== Cer 18:1;3O/22:0;(2OH) ==

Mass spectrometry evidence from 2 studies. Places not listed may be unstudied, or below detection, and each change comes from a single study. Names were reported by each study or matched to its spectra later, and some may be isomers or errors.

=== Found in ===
whole body (Haemonchus contortus) | 1 study
intestinal lumen (Homo sapiens) | 1 study
stool (Homo sapiens) | 1 study